**Dmel\CG5112, LD38433p in Drosophila melanogaster**

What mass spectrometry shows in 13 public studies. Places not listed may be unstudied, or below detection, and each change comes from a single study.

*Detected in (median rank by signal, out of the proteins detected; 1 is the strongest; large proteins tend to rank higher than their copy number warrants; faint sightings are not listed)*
  male accessory gland — #500 of 1500 (1 study)
  S2R+ cells — #1000 of 4200 (1 study)
  prepupa — #1600 of 6900 (1 study)
  larva — #1400 of 5100 (2 studies, 830 to 1900)
  midgut — #1100 of 2400 (1 study)
  whole body — #1700 of 4300 (2 studies, 990 to 2400)
  testis — #2100 of 5700 (1 study)
  head — #2600 of 5300 (3 studies, 1900 to 3100)

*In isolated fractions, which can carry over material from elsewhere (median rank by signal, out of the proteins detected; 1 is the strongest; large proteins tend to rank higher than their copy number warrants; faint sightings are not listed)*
  S2 cells, lipid droplets — #35 of 4100 (1 study)

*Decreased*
  salm knockdown vs wild type [indirect flight muscles of adult Drosophila melanogaster]: 1.7x (n=2)

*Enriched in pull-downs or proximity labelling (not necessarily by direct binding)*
  detour:GFP pull-down vs GFP alone [anti-GFP pull-downs from Drosophila S2 cells vs anti-GFP pull-downs from Drosophila S2 cells expressing GFP]: quantified only in detour:GFP (n=3)